Title: Ala-Ala-Arg

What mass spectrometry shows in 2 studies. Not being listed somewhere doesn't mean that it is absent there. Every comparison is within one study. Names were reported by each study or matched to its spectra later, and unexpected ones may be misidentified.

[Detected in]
cecal contents (Mus musculus); 1 study
cecal contents (Mus musculus with Eggerthella lenta); 1 study
large intestine contents (Mus musculus); 1 study
large intestine contents (Mus musculus with Eggerthella lenta); 1 study
small intestine contents (Mus musculus); 1 study
small intestine contents (Mus musculus with Eggerthella lenta); 1 study
small intestine lumen (microbial community with Homo sapiens); 1 study
stool (microbial community with Homo sapiens); 1 study